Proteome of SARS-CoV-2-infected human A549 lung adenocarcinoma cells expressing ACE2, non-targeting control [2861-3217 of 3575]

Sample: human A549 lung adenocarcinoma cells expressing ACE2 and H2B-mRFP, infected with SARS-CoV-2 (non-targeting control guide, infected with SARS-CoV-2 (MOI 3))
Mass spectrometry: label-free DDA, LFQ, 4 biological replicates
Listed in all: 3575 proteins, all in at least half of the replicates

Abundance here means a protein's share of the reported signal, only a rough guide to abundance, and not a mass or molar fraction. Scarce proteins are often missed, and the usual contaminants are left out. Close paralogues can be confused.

ZC3HC1 [Q86WB0]; 29 ppm
FXN [Q16595]; 29 ppm, found in 3 of 4
REXO2 [Q9Y3B8]; 29 ppm, found in 3 of 4
PRSS23 [O95084]; 29 ppm
ARHGAP12 [Q8IWW6]; 29 ppm
MLH1 [P40692]; 29 ppm
ATRX [P46100]; 29 ppm
IQGAP2 [Q13576]; 29 ppm
APPL1 [Q9UKG1]; 29 ppm
MRM3 [Q9HC36]; 29 ppm
OSBPL3 [Q9H4L5]; 29 ppm
FLAD1 [Q8NFF5]; 29 ppm
LRRFIP2 [Q9Y608]; 29 ppm
COMMD1 [Q8N668]; 29 ppm
PDS5B [Q9NTI5]; 29 ppm
CGGBP1 [Q9UFW8]; 29 ppm
IREB2 [P48200]; 29 ppm
ERGIC2 [Q96RQ1]; 28 ppm
GOSR2 [O14653]; 28 ppm
CIAO2A [Q9H5X1]; 28 ppm, found in 3 of 4
PCYT1A/PCYT1B [P49585]; 28 ppm
PRKCA [P17252]; 28 ppm
GATD1 [Q8NB37]; 28 ppm, found in 3 of 4
TMEM126A [Q9H061]; 28 ppm
CCNK [O75909]; 28 ppm, found in 3 of 4
SUPT4H1 [P63272]; 28 ppm, found in 3 of 4
KRAS [P01116]; 28 ppm, found in 2 of 4
PECR [Q9BY49]; 28 ppm, found in 3 of 4
UBE2G2 [P60604]; 28 ppm, found in 3 of 4
CFDP1 [Q9UEE9]; 28 ppm, found in 3 of 4
PIP4K2B [P78356]; 28 ppm
TSC22D2 [O75157]; 28 ppm, found in 2 of 4
NR2C2AP [Q86WQ0]; 28 ppm
VPS33A [Q96AX1]; 28 ppm, found in 3 of 4
TGFBI [Q15582]; 28 ppm
STAG2 [Q8N3U4]; 28 ppm
GNL3L [Q9NVN8]; 28 ppm
PDS5A [Q29RF7]; 28 ppm
COG5 [Q9UP83]; 28 ppm
RNF40 [O75150]; 28 ppm
LRWD1 [Q9UFC0]; 28 ppm
ANAPC1 [Q9H1A4]; 28 ppm, found in 3 of 4
CWF19L1 [Q69YN2]; 28 ppm, found in 3 of 4
COA7 [Q96BR5]; 28 ppm
AURKB [Q96GD4]; 28 ppm
VPS37A [Q8NEZ2]; 28 ppm
RDH14 [Q9HBH5]; 28 ppm
BCAP29 [Q9UHQ4]; 28 ppm
NNT [Q13423]; 28 ppm
EXOC5 [O00471]; 28 ppm
RPRD2 [Q5VT52]; 28 ppm
TAPBP [O15533]; 28 ppm
SPOUT1 [Q5T280]; 28 ppm, found in 3 of 4
ERBIN [Q96RT1]; 28 ppm
RAP1GAP [P47736]; 28 ppm
PM20D2 [Q8IYS1]; 28 ppm
BCKDHA [P12694]; 28 ppm
NFKB1 [P19838]; 28 ppm
MRPS17 [Q9Y2R5]; 28 ppm, found in 2 of 4
MTA1 [Q13330]; 28 ppm
GPAT3 [Q53EU6]; 28 ppm
WASH3P/WASH2P/WASHC1/… [C4AMC7]; 28 ppm
ISOC1 [Q96CN7]; 27 ppm
BOLA3 [Q53S33]; 27 ppm
MAPK3 [P27361]; 27 ppm
GLDC [P23378]; 27 ppm
RNASEH2C [Q8TDP1]; 27 ppm
CKMT1A/CKMT2 [P12532]; 27 ppm
AQR [O60306]; 27 ppm
ABCF3 [Q9NUQ8]; 27 ppm
FASTKD2 [Q9NYY8]; 27 ppm
C8orf82 [Q6P1X6]; 27 ppm
TOR4A [Q9NXH8]; 27 ppm, found in 3 of 4
NAA25 [Q14CX7]; 27 ppm
POLR1A [O95602]; 27 ppm
PPAN [Q9NQ55]; 27 ppm, found in 3 of 4
PI4K2A [Q9BTU6]; 27 ppm, found in 3 of 4
HIKESHI [Q53FT3]; 27 ppm
SUGP2 [Q8IX01]; 27 ppm
ANXA13 [P27216]; 27 ppm
SAMHD1 [Q9Y3Z3]; 27 ppm
PGM2L1 [Q6PCE3]; 27 ppm
PCK2 [Q16822]; 27 ppm
MLF2 [Q15773]; 27 ppm, found in 3 of 4
MARK2 [Q7KZI7]; 27 ppm
ZNF598 [Q86UK7]; 27 ppm
ITSN1/ITSN2 [Q15811]; 27 ppm, found in 3 of 4
MCAT [Q8IVS2]; 27 ppm
TIMM17B [O60830]; 27 ppm
IPO11 [Q9UI26]; 27 ppm
HAX1 [O00165]; 27 ppm
FLYWCH2 [Q96CP2]; 27 ppm
RAB9A [P51151]; 27 ppm
PTDSS2 [Q9BVG9]; 27 ppm
MAPK14 [Q16539]; 27 ppm
VPS33B [Q9H267]; 27 ppm
PAPOLA [P51003]; 27 ppm
NUB1 [Q9Y5A7]; 26 ppm, found in 3 of 4
C11orf68 [Q9H3H3]; 26 ppm, found in 3 of 4
DPY19L1 [Q2PZI1]; 26 ppm
ITM2B [Q9Y287]; 26 ppm, found in 2 of 4
WAC [Q9BTA9]; 26 ppm, found in 3 of 4
LIG3 [P49916]; 26 ppm
BRCC3 [P46736]; 26 ppm
KDM3B [Q7LBC6]; 26 ppm
GABPA [Q06546]; 26 ppm, found in 3 of 4
HMGN5 [P82970]; 26 ppm
IBTK [Q9P2D0]; 26 ppm
PDIA5 [Q14554]; 26 ppm
UROD [P06132]; 26 ppm
VPS45 [Q9NRW7]; 26 ppm
SMAD4 [Q13485]; 26 ppm, found in 3 of 4
RBM22 [Q9NW64]; 26 ppm, found in 3 of 4
ZFAND6 [Q6FIF0]; 26 ppm
RHPN2 [Q8IUC4]; 26 ppm
RPS6KA1 [Q15418]; 26 ppm, found in 3 of 4
PPP4R3A [Q6IN85]; 26 ppm
TXNRD2 [Q9NNW7]; 26 ppm
ACBD6 [Q9BR61]; 26 ppm
DPM3 [Q9P2X0]; 26 ppm, found in 3 of 4
PTPN23 [Q9H3S7]; 26 ppm
NUDT9 [Q9BW91]; 26 ppm
MRPL45 [Q9BRJ2]; 26 ppm, found in 3 of 4
GOLGA5 [Q8TBA6]; 26 ppm
RIC8A [Q9NPQ8]; 26 ppm
POF1B [Q8WVV4]; 26 ppm
RWDD1 [Q9H446]; 26 ppm, found in 3 of 4
TTC4 [O95801]; 26 ppm
OTUD4 [Q01804]; 26 ppm
PDCD4 [Q53EL6]; 26 ppm
KIF2A [O00139]; 26 ppm
DRG2 [P55039]; 26 ppm
METTL13 [Q8N6R0]; 26 ppm
CSTF2T [Q9H0L4]; 26 ppm
SPTLC1 [O15269]; 26 ppm, found in 2 of 4
GTPBP10 [A4D1E9]; 26 ppm, found in 3 of 4
HOOK3 [Q86VS8]; 26 ppm
TAOK1 [Q7L7X3]; 26 ppm
IFIT5 [Q13325]; 25 ppm, found in 3 of 4
SRA1 [Q9HD15]; 25 ppm
GALNT1 [Q10472]; 25 ppm
RBM12B [Q8IXT5]; 25 ppm
TMEM30A [Q9NV96]; 25 ppm
ZFP91 [Q96JP5]; 25 ppm
XRCC4 [Q13426]; 25 ppm
SACM1L [Q9NTJ5]; 25 ppm
NAPG [Q99747]; 25 ppm, found in 3 of 4
UBE2G1 [P62253]; 25 ppm, found in 3 of 4
PATL1 [Q86TB9]; 25 ppm
EIF1AD [Q8N9N8]; 25 ppm
SMN1 [Q16637]; 25 ppm, found in 3 of 4
RAD23A [P54725]; 25 ppm
ATP6AP1 [Q15904]; 25 ppm
CDK5RAP3 [Q96JB5]; 25 ppm
CHAMP1 [Q96JM3]; 25 ppm
KNTC1 [P50748]; 25 ppm
RRAS2 [P62070]; 25 ppm, found in 3 of 4
ERC1 [Q8IUD2]; 25 ppm
DOCK5 [Q9H7D0]; 25 ppm
USE1 [Q9NZ43]; 25 ppm, found in 2 of 4
CDH17 [Q12864]; 25 ppm, found in 3 of 4
OGFR [Q9NZT2]; 25 ppm
ABCB7 [O75027]; 25 ppm, found in 2 of 4
SPAG5 [Q96R06]; 25 ppm
LMAN2L [Q9H0V9]; 25 ppm, found in 3 of 4
ERAL1 [O75616]; 25 ppm
PAAF1 [Q9BRP4]; 25 ppm
CEP41 [Q9BYV8]; 25 ppm, found in 3 of 4
ATG7 [O95352]; 24 ppm, found in 2 of 4
WDR44 [Q5JSH3]; 24 ppm
CNOT9 [Q92600]; 24 ppm
SKIC2 [Q15477]; 24 ppm, found in 3 of 4
CYP4F11 [Q9HBI6]; 24 ppm
GDAP1 [Q8TB36]; 24 ppm
PLIN2 [Q99541]; 24 ppm
CARS2 [Q9HA77]; 24 ppm, found in 3 of 4
ZCRB1 [Q8TBF4]; 24 ppm
ATPAF1 [Q5TC12]; 24 ppm, found in 3 of 4
GTF2E1 [P29083]; 24 ppm
CAMK2G [Q13555]; 24 ppm
SELENOI [Q9C0D9]; 24 ppm, found in 2 of 4
MRPS10 [P82664]; 24 ppm, found in 2 of 4
TMEM230 [Q96A57]; 24 ppm, found in 2 of 4
OSTF1 [Q92882]; 24 ppm
PTGS2 [P35354]; 24 ppm
DIDO1 [Q9BTC0]; 24 ppm
CMBL [Q96DG6]; 24 ppm
THEM6 [Q8WUY1]; 24 ppm
RTCA [O00442]; 24 ppm, found in 3 of 4
TOM1L1 [O75674]; 24 ppm
ANKRD28 [O15084]; 24 ppm
LPGAT1 [Q92604]; 24 ppm
GAMT [Q14353]; 24 ppm, found in 3 of 4
STX4 [Q12846]; 24 ppm
EHD4 [Q9H223]; 24 ppm
CCDC12 [Q8WUD4]; 24 ppm, found in 2 of 4
TRADD [Q15628]; 24 ppm, found in 3 of 4
MBD3 [O95983]; 24 ppm
GPATCH8 [Q9UKJ3]; 24 ppm, found in 3 of 4
IGF1R [P08069]; 23 ppm
HS2ST1 [Q7LGA3]; 23 ppm
WDR75 [Q8IWA0]; 23 ppm, found in 2 of 4
B3GAT3 [O94766]; 23 ppm
MECR [Q9BV79]; 23 ppm
CMSS1 [Q9BQ75]; 23 ppm, found in 3 of 4
MED29 [Q9NX70]; 23 ppm, found in 3 of 4
GRIPAP1 [Q4V328]; 23 ppm
FAM91A1 [Q658Y4]; 23 ppm, found in 3 of 4
STAT5B [P51692]; 23 ppm
STX18 [Q9P2W9]; 23 ppm
CXXC1 [Q9P0U4]; 23 ppm, found in 2 of 4
FKBP15 [Q5T1M5]; 23 ppm
STAM [Q92783]; 23 ppm, found in 2 of 4
ISCU [Q9H1K1]; 23 ppm
AAR2 [Q9Y312]; 23 ppm
CST3 [P01034]; 23 ppm, found in 3 of 4
POLR2D [O15514]; 23 ppm
CCDC9 [Q9Y3X0]; 23 ppm
LGALS8 [O00214]; 23 ppm, found in 3 of 4
PDZD8 [Q8NEN9]; 23 ppm
UBASH3B [Q8TF42]; 23 ppm
PDE4D [Q08499]; 23 ppm
CERT1 [Q9Y5P4]; 23 ppm
TRAF2 [Q12933]; 23 ppm
NOL11 [Q9H8H0]; 23 ppm
CEP170 [Q5SW79]; 23 ppm
QRICH1 [Q2TAL8]; 23 ppm
TSR2 [Q969E8]; 23 ppm
WFS1 [O76024]; 23 ppm
MTCL1 [Q9Y4B5]; 23 ppm
SDF2L1 [Q9HCN8]; 23 ppm, found in 3 of 4
MVK [Q03426]; 23 ppm, found in 3 of 4
STX8 [Q9UNK0]; 23 ppm
DHTKD1 [Q96HY7]; 23 ppm, found in 3 of 4
BABAM1 [Q9NWV8]; 23 ppm, found in 3 of 4
SAP30BP [Q9UHR5]; 23 ppm
ZC3H11A/ZC3H11B [O75152]; 23 ppm, found in 3 of 4
ACYP1 [P07311]; 23 ppm
AKAP1 [Q92667]; 23 ppm
SEPTIN6 [Q14141]; 22 ppm
CRADD [P78560]; 22 ppm
RFC1 [P35251]; 22 ppm
MRPL41 [Q8IXM3]; 22 ppm
RAB11FIP5 [Q9BXF6]; 22 ppm
GALNT4 [Q8N4A0]; 22 ppm
CDKN2AIP [Q9NXV6]; 22 ppm
HEATR5A [Q86XA9]; 22 ppm
WTAP [Q15007]; 22 ppm, found in 3 of 4
TAP2 [Q03519]; 22 ppm
DPF2 [Q92785]; 22 ppm
HTRA2 [O43464]; 22 ppm
MTOR [P42345]; 22 ppm
THOC5 [Q13769]; 22 ppm
MAP3K20 [Q9NYL2]; 22 ppm, found in 3 of 4
NCAPG2 [Q86XI2]; 22 ppm
ARHGAP35 [Q9NRY4]; 22 ppm
AIDA [Q96BJ3]; 22 ppm
PTPRF [P10586]; 22 ppm
CMIP [Q8IY22]; 22 ppm, found in 3 of 4
CLASP1 [Q7Z460]; 22 ppm
GNG10/DNAJC25 [P50151]; 22 ppm
PKP2 [Q99959]; 22 ppm
CDK6 [Q00534]; 22 ppm
DCK [P27707]; 22 ppm
NOA1 [Q8NC60]; 22 ppm
NELFA [Q9H3P2]; 22 ppm
LANCL2 [Q9NS86]; 22 ppm, found in 3 of 4
MRPS24 [Q96EL2]; 22 ppm, found in 2 of 4
HDHD3 [Q9BSH5]; 22 ppm
MRRF [Q96E11]; 22 ppm
ECD [O95905]; 22 ppm
DIMT1 [Q9UNQ2]; 22 ppm, found in 3 of 4
NHERF2 [Q15599]; 22 ppm
IMP3 [Q9NV31]; 22 ppm
DNAJC1 [Q96KC8]; 22 ppm
RDH13 [Q8NBN7]; 22 ppm
MMTAG2 [Q9BU76]; 21 ppm, found in 3 of 4
TPBG [Q13641]; 21 ppm
EZH2 [Q15910]; 21 ppm
KTI12 [Q96EK9]; 21 ppm
HMG20A [Q9NP66]; 21 ppm
TRMT11 [Q7Z4G4]; 21 ppm
GPC6 [Q9Y625]; 21 ppm, found in 3 of 4
STX12 [Q86Y82]; 21 ppm
MICU2 [Q8IYU8]; 21 ppm
NRAS [P01111]; 21 ppm, found in 2 of 4
STAT6 [P42226]; 21 ppm, found in 3 of 4
CCDC93 [Q567U6]; 21 ppm
ZNF579 [Q8NAF0]; 21 ppm
SLX9 [Q9NSI2]; 21 ppm, found in 3 of 4
LTBR [P36941]; 21 ppm
DCXR [Q7Z4W1]; 21 ppm, found in 3 of 4
REPS1 [Q96D71]; 21 ppm
POLR1B [Q9H9Y6]; 21 ppm, found in 3 of 4
GTF3C4 [Q9UKN8]; 21 ppm, found in 3 of 4
OCRL [Q01968]; 21 ppm
ABRAXAS2 [Q15018]; 21 ppm
SMAP1 [Q8IYB5]; 21 ppm, found in 3 of 4
AKT2 [P31751]; 21 ppm
PPIG [Q13427]; 21 ppm, found in 3 of 4
RCL1 [Q9Y2P8]; 21 ppm, found in 3 of 4
GRAMD1B [Q3KR37]; 21 ppm
AGRN [O00468]; 21 ppm
PHIP [Q8WWQ0]; 21 ppm
INA [Q16352]; 21 ppm
UBE3A [Q05086]; 21 ppm
LCMT1 [Q9UIC8]; 21 ppm, found in 3 of 4
SPAG1 [Q07617]; 21 ppm, found in 3 of 4
WDR26 [Q9H7D7]; 21 ppm, found in 3 of 4
MED1 [Q15648]; 21 ppm
CSRP2 [Q16527]; 21 ppm, found in 3 of 4
PNKP [Q96T60]; 21 ppm, found in 3 of 4
NAA30 [Q147X3]; 21 ppm
BABAM2 [Q9NXR7]; 21 ppm
CLMN [Q96JQ2]; 21 ppm
FKBP8 [Q14318]; 21 ppm, found in 3 of 4
MRPL18 [Q9H0U6]; 21 ppm
SMPD4 [Q9NXE4]; 21 ppm
VIPAS39 [Q9H9C1]; 21 ppm
PPP3R1 [P63098]; 21 ppm, found in 3 of 4
MAN2A1 [Q16706]; 21 ppm, found in 3 of 4
RB1 [P06400]; 21 ppm, found in 3 of 4
POLR2G [P62487]; 20 ppm, found in 3 of 4
PALS1 [Q8N3R9]; 20 ppm
BOD1L1 [Q8NFC6]; 20 ppm
PKN1 [Q16512]; 20 ppm
ANLN [Q9NQW6]; 20 ppm
CLCC1 [Q96S66]; 20 ppm, found in 3 of 4
NSRP1 [Q9H0G5]; 20 ppm
POLR2L [P62875]; 20 ppm
GNAQ [P50148]; 20 ppm, found in 3 of 4
EXOSC5 [Q9NQT4]; 20 ppm, found in 2 of 4
TLE5 [Q08117]; 20 ppm
TRIM21 [P19474]; 20 ppm, found in 3 of 4
INPP4B [O15327]; 20 ppm
SLC7A1 [P30825]; 20 ppm, found in 3 of 4
NXT1/NXT2 [Q9UKK6]; 20 ppm, found in 3 of 4
TTI1 [O43156]; 20 ppm
ITPRIP [Q8IWB1]; 20 ppm, found in 3 of 4
ACY1 [Q03154]; 20 ppm
SLC25A22/SLC25A18 [Q9H936]; 20 ppm
SNAP29 [O95721]; 20 ppm
USP47 [Q96K76]; 20 ppm
INTS14 [Q96SY0]; 20 ppm, found in 3 of 4
TRIM26 [Q12899]; 20 ppm
PARD3 [Q8TEW0]; 20 ppm
VWA8 [A3KMH1]; 20 ppm
CRNKL1 [Q9BZJ0]; 20 ppm
FAR1 [Q8WVX9]; 20 ppm
DTX2 [Q86UW9]; 20 ppm
LEMD3 [Q9Y2U8]; 20 ppm, found in 3 of 4
REPIN1 [Q9BWE0]; 20 ppm
SP1 [P08047]; 20 ppm
RPF1 [Q9H9Y2]; 20 ppm, found in 2 of 4
COA4 [Q9NYJ1]; 20 ppm, found in 2 of 4
ORC4 [O43929]; 20 ppm, found in 3 of 4
PPP1R10 [Q96QC0]; 20 ppm